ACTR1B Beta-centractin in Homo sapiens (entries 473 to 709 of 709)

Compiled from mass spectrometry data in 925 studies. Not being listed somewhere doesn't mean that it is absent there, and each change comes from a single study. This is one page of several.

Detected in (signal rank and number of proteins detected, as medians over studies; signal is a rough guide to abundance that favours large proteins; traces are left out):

* DKFZ-BT66 cells	no. 3100 of 5700 (1 study)
* NCI-H660 cells	no. 3900 of 9500 (1 study)
* pancreatic stellate cells	no. 2700 of 4200 (1 study)
* LUHMES cells	no. 2800 of 4700 (2 studies, 2600 to 3000)
* OVCAR-3 cells	no. 3800 of 8700 (2 studies, 2600 to 5000)
* MRC-5 cells	no. 3200 of 5900 (1 study)
* embryonic stem cells	no. 3700 of 8100 (4 studies, 1800 to 5700)
* SK-N-BE(2)-C cells	no. 2800 of 4700 (1 study)
* NALM-6 cells	no. 3700 of 8100 (1 study)
* PC-3 cells	no. 3400 of 6900 (7 studies, 710 to 4500)
* HCCLM3 cells	no. 3200 of 5800 (1 study)
* aortic smooth muscle cells	no. 3000 of 5300 (1 study)
* MRC-5 cells (Homo sapiens with Simian adenovirus Y25 with Severe acute respiratory syndrome coronavirus 2)	no. 3200 of 5900 (1 study)
* iPSC-derived neural cells	no. 3800 of 8300 (1 study)
* A1847 cells	no. 2800 of 4400 (1 study)
* KBM-7 cells	no. 3700 of 7500 (1 study)
* Ewing sarcoma xenograft tumors (Homo sapiens with Mus musculus)	no. 3200 of 5600 (1 study)
* HUVEC-CS cells	no. 3300 of 5900 (1 study)
* kidney tubular epithelial cells	no. 4100 of 9200 (1 study)
* tumor	no. 3400 of 6200 (1 study)
* DKFZ-BT40 cells	no. 3200 of 5600 (1 study)
* trophectoderm-like cells	no. 4000 of 8600 (1 study)
* SU.86.86 cells	no. 3800 of 7900 (1 study)
* luminal progenitor cells	no. 3300 of 5800 (1 study)
* SW480 cells	no. 3800 of 7900 (5 studies, 2400 to 4700)
* T-REx-293 cells	no. 3100 of 5200 (1 study)
* TIG-3 cells	no. 3500 of 6700 (1 study)
* CA1 region of hippocampus	no. 3200 of 5300 (1 study)
* KM12C cells	no. 3600 of 6800 (1 study)
* HPNE cells	no. 3100 of 4900 (1 study)
* cultured cancer cells	no. 4000 of 8300 (1 study)
* cancer cell lines	no. 3800 of 7300 (1 study)
* HBEC3-KT cells	no. 3000 of 4600 (1 study)
* transplanted colon organoids	no. 3000 of 4700 (1 study)
* iPSC-derived retinal pigment epithelium	no. 3800 of 7600 (1 study)
* gingival fibroblasts (Homo sapiens with Human alphaherpesvirus 1)	no. 3200 of 5200 (1 study)
* NCI-H2030 cells	no. 3500 of 6200 (1 study)
* pericytes	no. 3600 of 6500 (1 study)
* testis	no. 3400 of 5700 (1 study)
* craniopharyngioma	no. 3200 of 5300 (1 study)
* A549-ACE2 cells (Homo sapiens with Severe acute respiratory syndrome coronavirus 2)	no. 3400 of 5700 (3 studies, 2600 to 3500)
* A375 cells	no. 3500 of 6100 (10 studies, middle half 3000 to 4100)
* Hep3B2.1-7 cells	no. 3600 of 6600 (1 study)
* OCI-Ly1 cells	no. 4000 of 7900 (1 study)
* A549-ACE2 cells	no. 3400 of 5700 (3 studies, 2500 to 3600)
* medulloblastoma tumor	no. 4100 of 8300 (1 study)
* iPSC-derived cardioids	no. 3100 of 4600 (1 study)
* LPS141 cells	no. 3700 of 6600 (1 study)
* A549 cells (Homo sapiens with Influenza B virus)	no. 3400 of 5300 (1 study)
* KM12SM cells	no. 3800 of 6700 (1 study)
* embryoid bodies	no. 4000 of 7200 (1 study)
* JeKo-1 cells	no. 3500 of 5500 (1 study)
* neural progenitor cells	no. 3800 of 6700 (2 studies, 2800 to 4900)
* PNT1A cells	no. 3400 of 5300 (1 study)
* U1 cells (Homo sapiens with Human immunodeficiency virus 1)	no. 3800 of 6400 (1 study)
* pancreatic stroma	no. 3500 of 5300 (1 study)
* iPSC-derived neuronal cells	no. 4100 of 7600 (1 study)
* CD8+ CAR-T cells	no. 3800 of 6400 (1 study)
* fibroblasts (Homo sapiens with Human betaherpesvirus 5)	no. 4000 of 6900 (1 study)
* H441 cells	no. 4200 of 7700 (2 studies, 3400 to 5100)
* hTERT RPE-1 cells	no. 4300 of 7800 (2 studies, 3800 to 4700)
* SK-N-BE(2) cells (Homo sapiens with Human alphaherpesvirus 3)	no. 3600 of 5600 (1 study)
* SK-MEL-2 cells	no. 3900 of 6600 (1 study)
* LP-1 cells	no. 4400 of 8100 (1 study)
* pericytes (Homo sapiens with Human immunodeficiency virus 1 with Severe acute respiratory syndrome coronavirus 2)	no. 3900 of 6500 (1 study)
* HEL cells	no. 3600 of 5500 (1 study)
* metastatic pancreatic ductal adenocarcinoma tumor	no. 4100 of 7000 (1 study)
* SUM159PT cells	no. 3600 of 5500 (3 studies, 3300 to 4600)
* BT-549 cells	no. 4100 of 7000 (1 study)
* pericytes (Homo sapiens with Severe acute respiratory syndrome coronavirus 2)	no. 4100 of 6500 (1 study)
* cervical squamous cell carcinoma cells	no. 4100 of 6300 (1 study)
* fibroblasts (Homo sapiens with Murine respirovirus)	no. 4400 of 7300 (1 study)
* A549 cells (Homo sapiens with Human adenovirus C serotype 5)	no. 3900 of 5600 (1 study)
* stem cell-derived cerebral organoids	no. 3900 of 5600 (1 study)
* OV81.2 cells	no. 4400 of 7200 (1 study)
* GSC456 glioblastoma stem cells	no. 4400 of 7000 (1 study)
* A549 cells (Homo sapiens with Simian adenovirus Y25 with Severe acute respiratory syndrome coronavirus 2)	no. 4200 of 6400 (1 study)
* MFM223 and MDA-MB-231 cells	no. 4400 of 6900 (1 study)
* melanoma	no. 4500 of 7300 (1 study)
* gastric cancer cell lines	no. 4600 of 7500 (1 study)
* RC-K8 cells	no. 4700 of 7800 (1 study)
* mesangial cells	no. 4400 of 6800 (1 study)
* SNU-423 cells	no. 4300 of 6600 (1 study)
* SW620 cells	no. 4500 of 6800 (3 studies, 4300 to 4900)
* Merkel cell carcinoma xenograft tumor (Homo sapiens with Mus musculus)	no. 5600 of 11000 (1 study)
* Huh7 cells (Homo sapiens with MERS coronavirus)	no. 4500 of 6900 (1 study)
* EBC-1 cells	no. 4700 of 7100 (1 study)
* head and neck squamous cell carcinoma tumor	no. 5400 of 9200 (1 study)
* MCF7 and T47D cells	no. 4800 of 7400 (1 study)
* Calu-3 cells (Homo sapiens with Severe acute respiratory syndrome coronavirus 2)	no. 4900 of 7400 (3 studies, 2000 to 5100)
* PSN1 cells	no. 5500 of 8900 (1 study)
* T-ALL cells	no. 5200 of 7500 (1 study)

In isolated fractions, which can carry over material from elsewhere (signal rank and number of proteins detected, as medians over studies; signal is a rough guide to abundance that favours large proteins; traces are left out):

* subventricular zone, extracellular matrix	no. 83 of 700 (1 study)
* engineered vascular tissue, ECM-enriched extract (guanidine)	no. 320 of 7800 (1 study)
* retina, extracellular vesicles	no. 170 of 1300 (1 study)
* Jurkat cells, extracellular vesicles	no. 190 of 1600 (1 study)
* engineered vascular tissue, soluble extract	no. 510 of 8100 (1 study)
* endometrial tumor, extracellular vesicles	no. 210 of 900 (1 study)
* spinal cord, synaptoneurosomes	no. 640 of 5500 (1 study)
* MCF7 cells, extracellular vesicles	no. 460 of 2600 (1 study)
* iPSC-derived motor neurons, synaptosomes	no. 580 of 3300 (1 study)
* bronchial epithelial cells, mucus	no. 680 of 4000 (1 study)
* nasal epithelial cells, mucus	no. 780 of 4000 (1 study)
* breast adipose tissue, extracellular vesicles	no. 630 of 2300 (1 study)
* virions (Human betaherpesvirus 5 with Homo sapiens)	no. 700 of 2800 (1 study)
* HEK293T cells, microsomes	no. 1200 of 6400 (1 study)
* angular gyrus, Sarkosyl-soluble fraction	no. 1100 of 4000 (1 study)
* LNCaP cells, extracellular vesicles	no. 1100 of 3800 (1 study)
* neuroblastoma xenograft, plasma membrane	no. 1200 of 4400 (1 study)
* retina, lysis buffer extract	no. 1300 of 4400 (1 study)
* naive pluripotent stem cells, chromatin	no. 1500 of 5600 (1 study)
* cerebral cortex, microvessels	no. 1600 of 6100 (1 study)

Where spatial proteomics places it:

* cytosol	NCI-H1568 cells, NCI-H1975 cells, NCI-H2009 cells, NCI-H727 cells, HEK293 cells
* cytosol, including cytoskeleton	HCC827 cells, NCI-H322 cells

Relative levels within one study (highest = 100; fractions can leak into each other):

* BT-20 cells 100, HCC1419 cells 81, MCF7 cells 72, HCC1143 cells 67, down to SUM149PT cells 57
* foreskin fibroblasts 100, embryoid bodies 84, induced pluripotent stem cells 48
* foreskin fibroblasts 100, embryoid bodies 79, embryonic stem cells 53
* foreskin fibroblasts 100, embryoid bodies 79, embryonic stem cells 52
* Kasumi-1 cells 100, Mono-Mac-6 cells 94, NB4 cells 88, MM6 cells 80, down to PLB-985 cells 47
* TALL-104 cells 100, COG-LL-355h cells 99, NALM-16 cells 83, COG-LL-394h cells 82, down to A3 cells 44
* COR-L24 cells 100, TT cells 73, KYSE-270 cells 25, SU.86.86 cells 20
* SNU-387 cells 100, HLE cells 83, HLF cells 70, PH5CH hepatocytes 67, down to HuH-6 cells 37
* Panc 10.05 cells 100, HPAC cells 74, PANC-1 cells 44, SW1990 cells 39, down to AsPC-1 cells 12
* SNU-387 cells 100, HLE cells 84, HLF cells 70, PH5CH cells 67, down to Huh-6 cells 37
* bone marrow reticulocytes 100, reticulocytes 43, red blood cells 30
* fractions of neural stem cells: cytosol 100, whole 80, nucleus 36
* fractions of MDA-MB-231 cells: small extracellular vesicles 100, blebbisomes 74, large extracellular vesicles 65, motile vesicles 45

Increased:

* dBET6-resistant vs parental, in human A1847 ovarian cancer cells: 1.8× (n=4)
* thalidomide-degrader-resistant vs parental, in human A1847 ovarian cancer cells: 1.7× (n=4)
* dexamethasone (1 µM, 48 h) vs untreated, in human A549 lung adenocarcinoma cells: 2.3× (n=4)
* DZNep vs vehicle, SARS-CoV infected, in human A549-ACE2 cells: 1.6× (n=4)
* DZNep vs vehicle, SARS-CoV-2 infected, in human A549-ACE2 cells: 1.9× (n=4)
* bone marrow (immature) reticulocytes vs circulating reticulocytes, in human bone marrow reticulocytes vs human circulating reticulocytes isolated from peripheral blood: 2.2× (n=4)
* paraquat (100 µM, 24 h) vs untreated, in primary human brain microvascular endothelial cells: 4.1× (n=3)
* SARS-CoV-2 infection (24 h) vs mock, in human Calu-3 cells: 1.4× (n=3)
* day 25 vs day 0 of differentiation, in human cerebral organoids derived from stem cells: 1.4× (n=4)
* day 43 vs day 0 of differentiation, in human cerebral organoids derived from stem cells: 1.8× (n=4)
* day 70 vs day 0 of differentiation, in human cerebral organoids derived from stem cells: 2× (n=4)
* day 120 vs day 0 of differentiation, in human cerebral organoids derived from stem cells: 2× (n=4)
* cortical organoids (IDMA medium) vs undifferentiated iPSCs, in 10-week cortical organoids differentiated from human induced pluripotent stem cells vs human induced pluripotent stem cells (UCLiOO017-A-1 line): 3.8× (n=3)
* cortical organoids (BrainPhys medium) vs undifferentiated iPSCs, in 10-week cortical organoids differentiated from human induced pluripotent stem cells vs human induced pluripotent stem cells (UCLiOO017-A-1 line): 3.5× (n=3)
* Torin vs DMSO, in cultured human cells (FamC set): 1.5× (n=4)
* Torin vs DMSO, in cultured human cells (FamB set): 1.4× (n=4)
* 14 days of differentiation (PBS) vs undifferentiated, in human neural stem cells differentiated in culture for 14 days vs human neural stem cells in culture: 2.1× (n=3)
* embryoid bodies vs iPSCs, in embryoid bodies differentiated from human hi12 iPSCs vs human hi12 induced pluripotent stem cells: 1.6× (n=3)
* embryoid body differentiation vs undifferentiated stem cells, in embryoid bodies differentiated from human H9 embryonic stem cells vs human H9 embryonic stem cells: 1.5× (n=3)
* embryoid body differentiation vs undifferentiated stem cells, in embryoid bodies differentiated from human HS980 embryonic stem cells vs human HS980 embryonic stem cells: 1.5× (n=3)
* gefitinib-resistant HCC827/GR vs parental HCC827, in human HCC827 lung adenocarcinoma cells: 1.6× (n=3)
* cysteine-free medium vs complete medium (24 h), in human HEK293T cells: 1.6× (n=4)
* venetoclax-azacitidine resistant subline vs parental, in human HL-60 acute myeloid leukemia cells: 1.6× (n=4)
* day 2 vs day 0 of neuronal differentiation, in H9 human embryonic stem cells differentiating into induced neurons by NGN2 induction: 1.8× (n=2)
* day 4 vs day 0 of neuronal differentiation, in H9 human embryonic stem cells differentiating into induced neurons by NGN2 induction: 2.3× (n=2)
* day 6 vs day 0 of neuronal differentiation, in H9 human embryonic stem cells differentiating into induced neurons by NGN2 induction: 2.6× (n=2)
* day 8 vs day 0 of neuronal differentiation, in H9 human embryonic stem cells differentiating into induced neurons by NGN2 induction: 3.3× (n=2); this study has 3 more such comparisons
* 9 days of differentiation vs undifferentiated iPSCs, in human iPSC-derived NGN2-induced glial-free excitatory neurons (igNeurons) differentiated from iPSCs: quantified only in Day 9 (n=3)
* day 40 neurons vs undifferentiated iPSCs, in human iPSC-derived NGN2-induced glial-free excitatory neurons (igNeurons) differentiated from iPSCs: quantified only in Day 40 (n=3)
* day 7 of neuronal induction vs undifferentiated iPSCs, in human iPSC-derived cells carrying doxycycline-inducible NGN2, cultured feeder-free: 3.9× (n=3)
* day 14 of neuronal induction vs undifferentiated iPSCs, in human iPSC-derived cells carrying doxycycline-inducible NGN2, cultured feeder-free: 3.3× (n=3)
* day 60 vs day 5 of maturation, wild type, in human iPSC-derived cardiomyocytes: 2.4× (n=3)
* day 17 of differentiation vs day 0, in human induced pluripotent stem cells differentiated into keratinocytes in culture: 3× (n=5)
* day 3 of neuronal differentiation vs undifferentiated iPSCs, in human KOLF2.1J iPSCs differentiated into neurons in culture: 1.7× (n=5)
* day 7 of neuronal differentiation vs undifferentiated iPSCs, in human KOLF2.1J iPSCs differentiated into neurons in culture: 3.5× (n=5)
* day 10 of neuronal differentiation vs undifferentiated iPSCs, in human KOLF2.1J iPSCs differentiated into neurons in culture: 4.8× (n=5)
* day 14 of neuronal differentiation vs undifferentiated iPSCs, in human KOLF2.1J iPSCs differentiated into neurons in culture: 5.1× (n=5); this study has 2 more such comparisons
* day 1 vs day 0 of doxycycline-induced NGN3 differentiation, in human NGN3-inducible iPSC-derived neurons (NGN3m line) differentiated in culture: 1.6× (n=3)
* day 3 vs day 0 of doxycycline-induced NGN3 differentiation, in human NGN3-inducible iPSC-derived neurons (NGN3m line) differentiated in culture: 2.6× (n=3)
* day 5 vs day 0 of doxycycline-induced NGN3 differentiation, in human NGN3-inducible iPSC-derived neurons (NGN3m line) differentiated in culture: 7.3× (n=3)
* day 5 vs day 3 of doxycycline-induced NGN3 differentiation, in human NGN3-inducible iPSC-derived neurons (NGN3m line) differentiated in culture: 2.5× (n=3)
* chronic BRAF-inhibitor resistant vs parental, both DMSO-treated, in human K029A melanoma cells: 2.1× (n=3)
* differentiation day 4 (96 h) vs proliferating myoblasts (day -1), in immortalized human KM155C25 skeletal muscle satellite cells: 1.4× (n=3)
* day 15 of differentiation vs day 0, wild type, in human LUHMES cells differentiated towards neurons in culture: 2.7× (n=3)
* M2 macrophages vs monocytes, in monocyte-derived myeloid cells from healthy human blood donors vs monocytes from healthy human blood donors: 2.8× (n=3)
* co-culture with neural progenitor cells vs spheroids alone, in human MCF-7 breast cancer cells FACS-sorted from 3D spheroids: 1.7× (n=4)
* long-term estrogen-deprived (LTED) cells in their own estrogen-free medium vs parental cells in normal medium, in human MCF7 breast cancer cells: 1.6× (n=3)
* long-term estrogen deprivation vs parental regular medium, in human MCF7 breast cancer cells: 1.6× (n=3)
* DOT1L inhibitor plus EZH2 inhibitor vs DMSO, in human OCI-Ly8 diffuse large B cell lymphoma cells: 1.6× (n=4)
* day 8 vs day 0 of neuronal induction, 2D culture, in human ReNcell neural stem cells differentiated into neurons: 2× (n=2)
* day 18 vs day 0 of neuronal induction, 2D culture, in human ReNcell neural stem cells differentiated into neurons: 2.3× (n=2)
* day 8 vs day 0 of neuronal induction, 3D culture, in human ReNcell neural stem cells differentiated into neurons: 1.4× (n=2)
* 8 days vs 0 min of differentiation, in human pluripotent stem cells differentiating into cerebral organoids: 1.5× (n=4)
* PMA-differentiated M0 macrophages vs undifferentiated THP-1 monocytes, in PMA-differentiated human THP-1 macrophages vs human THP-1 cells: 1.8× (n=3)
* miR-141 overexpression vs scrambled control, in human WPMY-1 prostate stromal cells: quantified only in miR-141 overexpression (n=3)

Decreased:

* PR8 wild-type influenza A virus infection vs mock, in human A549 cells: 1.6× (n=6)
* adipogenic differentiation (14 days) vs undifferentiated, in human bone marrow-derived mesenchymal stromal cells expanded in culture: 3.1× (n=5)
* triple-negative breast tumor vs matched adjacent non-tumor tissue, in surgically resected breast tissue from patients with triple-negative breast cancer: 1.6× (n=9)
* development group (neonates and infants) vs children and adults, in brain microvessels isolated from post-mortem human cortex: 1.8× (n=10)
* doxycycline-induced EWSR1-FLI1 knockdown vs untreated, in human CHLA-10 Ewing sarcoma cells with doxycycline-inducible EWSR1-FLI1 shRNA: 1.6× (n=3)
* Plasmax vs DMEM culture medium, in human CRL-1620 brain cancer cells: 1.6× (n=3)
* 3D bioreactor vs 2D plate culture, exomeres, in conditioned medium of human DiFi colorectal cancer cells: quantified only in Exomere 2D (n=3)
* BRG1 knockout after 8 months vs early time point, in human HCT116 colorectal cancer cells: 1.4× (n=2)
* chronic heat stress 39 °C for 1 day vs 37 °C, wild type, in human HEK293T cells: 1.7× (n=3)
* 15 µM BI8626 (24 h) vs DMSO vehicle, in human HEK293T cells: 2.6× (n=4)
* HCMV infection (72 h) vs mock, in wild-type cells, in human HFF-1 foreskin fibroblasts: 1.8× (n=4)
* iPSC 201B7 vs parental dermal fibroblasts, in human induced pluripotent stem cells 201B7 vs human dermal fibroblasts HDF1388 in culture: 3.7× (n=3)
* passage 0 vs day 17 of differentiation, in human induced pluripotent stem cells differentiated into keratinocytes in culture: 1.6× (n=5)
* day 7 of differentiation vs day 0 iPSCs, in human Ff-I01 iPSCs differentiated into hepatocyte-like cells in 2D culture: 1.5× (n=3)
* day 13 of differentiation vs day 0 iPSCs, in human Ff-I01 iPSCs differentiated into hepatocyte-like cells in 2D culture: 1.4× (n=3)
* day 17 of differentiation vs day 0 iPSCs, in human Ff-I01 iPSCs differentiated into hepatocyte-like cells in 2D culture: 1.9× (n=2)
* ATP6V1E1 knockdown vs non-targeting control, in lysosomes isolated by Lyso-IP from human K562 CRISPRi cells (total lysosomal extract): 1.3× (n=3)
* MALAT1 knockdown vs negative control, in human LM3 hepatocellular carcinoma cells: 2.3× (n=3)
* formalin-fixed paraffin-embedded vs fresh frozen preservation, in WHO grade I meningioma tumour tissue from patients: 1.5× (n=8)
* 500 nM brequinar (7 days) vs DMSO, in human PaTu-8902 pancreatic cancer cells: 1.6× (n=3)
* 5 uM brequinar (7 days) vs DMSO, in human PaTu-8902 pancreatic cancer cells: 1.3× (n=3)
* JNJ-64619178 plus indisulam (96 h) vs DMSO, in human PSN1 pancreatic cancer cells: 2.7× (n=8)
* 10 µM TBBPS vs DMSO (8 days), in in vitro differentiated human SGBS adipocytes: 1.6× (n=4)
* 10 µM TCBPS vs DMSO (8 days), in in vitro differentiated human SGBS adipocytes: 1.6× (n=4)
* TNF plus cycloheximide (24 h) vs before treatment, in culture supernatant of human THP-1 cells: 1.6× (n=4)
* 32 °C vs 37 °C in CPSF6 knockdown cells, in human U-2 OS osteosarcoma cells: 1.7× (n=4)
* TBXT-inhibiting DARPin D4 vs control DARPin E3_5, both with non-targeting sgRNA, in human UM-Chor1 chordoma cells expressing Cas9: 1.9× (n=3)
* TBXT-inhibiting DARPin D4 vs control DARPin E3_5, both with IGFBP3 knockout, in human UM-Chor1 chordoma cells expressing Cas9: 1.5× (n=3)

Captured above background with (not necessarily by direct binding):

* FLAG-AK2 pull-down vs empty vector pull-down, both SDA crosslinked in cells, in anti-FLAG pull-downs from human 293 cells transfected with FLAG-AK2 vs anti-FLAG pull-downs from human 293 cells transfected with empty vector: 2.7× (n=3)
* ARNTL pull-down vs IgG, enzalutamide-resistant 42D cells, in RIME pull-downs from human 42D enzalutamide-resistant prostate cancer cells: 4.2× (n=4)
* UXT BioID vs EGFP BioID, starvation, in streptavidin pull-downs of BioID-labelled proteins from human Flp-In T-REx 293 cells: 2× (n=3)
* anti-Protrudin immunoprecipitation vs no-antibody control, in immunoprecipitates from DSP-crosslinked human HCT116 cells: quantified only in Protrudin IP (n=3)
* APEX2-ULK1 vs APEX2 alone, both with non-targeting siRNA, in APEX2 proximity-labelling streptavidin pull-downs from human HEK293 Flp-In T-REx cells: 3.3× (n=3)
* TwinStrep-AMPK alpha1 pull-down vs vector control pull-down, in Strep affinity pull-downs from human HEK293T cells: quantified only in AMPK alpha1 bait (n=3)
* D-DAM21 pull-down vs L-DAM21 pull-down, in streptavidin pull-downs with biotinylated monobodies from human K562 cell lysate: quantified only in D-DAM21 (n=3)
* ARNTL pull-down vs IgG, cells in FBS, in RIME pull-downs from human LNCaP prostate cancer cells: 3.7× (n=4)
* APEX2-ULK1 wild type vs APEX2 alone, both tethered to mitochondria, in APEX2 proximity-labelling streptavidin pull-downs from human U2OS Flp-In T-REx cells expressing mitochondria-anchored FRB-FIS1: 3.5× (n=3)

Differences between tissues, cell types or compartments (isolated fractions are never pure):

* density fraction 7 (mitochondria-enriched EVs) vs fraction 4 (endo-lysosomal-enriched EVs), in extracellular vesicles isolated by density gradient from postmortem brain tissue of individuals with Alzheimer's disease: 1.9× lower (n=8)
* nucleus vs cytosol, resting cells, in Homo sapiens CD4+ T cells: 3.3× lower (n=3)
* membrane/organelle fraction vs cytosol, resting cells, in Homo sapiens CD4+ T cells: 2.3× lower (n=3)
* isolated cerebral vessels vs bulk cortical tissue, in cortical brain tissue of healthy adult humans: 2.1× lower (n=4)
* DCX-YFP high vs DCX-YFP negative cells, time point 1, in FACS-sorted cells from human cerebral organoids carrying a DCX-YFP reporter: 3.6× higher (n=3)
* supermeres vs extracellular vesicle pellet, 2D culture, in conditioned medium of human DiFi colorectal cancer cells: quantified only in EV pellet 2D (n=3)
* exomeres vs extracellular vesicle pellet, 3D culture, in conditioned medium of human DiFi colorectal cancer cells: quantified only in EV pellet 3D (n=3)
* supermeres vs extracellular vesicle pellet, 3D culture, in conditioned medium of human DiFi colorectal cancer cells: quantified only in EV pellet 3D (n=3)
* fibroblasts vs embryonic stem cells, in Homo sapiens: 2.3× higher (n=3)
* fibroblasts vs iPSCs, in Homo sapiens: 2.1× higher (n=3)
* foreskin fibroblasts vs H9 embryonic stem cells, in Homo sapiens: 1.9× higher (n=3)
* foreskin fibroblasts vs HS980 embryonic stem cells, in Homo sapiens: 1.9× higher (n=3)
* HepG2 cells vs PH5CH hepatocytes, in Homo sapiens: 1.6× lower (n=3)
* 100,000 g pellet vs 10,000 g pellet, in extracellular vesicles from conditioned medium of human Jurkat cells: 2.9× lower (n=3)
* MoVes vs small EVs, in extracellular vesicles from human MDA-MB-231 breast cancer cells: 2.2× lower (n=3)
* nucleus vs whole cell input, in human neural stem cells: 2.2× lower (n=4)
* nucleus vs cytosol, in human neural stem cells: 2.8× lower (n=4)
* extracellular vesicles vs whole cell lysate, in Homo sapiens trophectoderm stem cells: 1.6× higher (n=6)